## Enhancer of mRNA decapping 4 (EDC4), Chlorocebus sabaeus

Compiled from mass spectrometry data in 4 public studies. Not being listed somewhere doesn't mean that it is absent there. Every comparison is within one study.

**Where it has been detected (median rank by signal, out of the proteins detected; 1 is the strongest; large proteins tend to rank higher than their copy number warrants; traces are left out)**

COS-7 cells — rank 1700 of 7900 (1 study)
Vero E6 cells (Chlorocebus sabaeus with Severe acute respiratory syndrome coronavirus 2) — rank 1700 of 4400 (3 studies, 560 to 1900)
Vero E6 cells — rank 1900 of 5100 (2 studies, 1600 to 2200)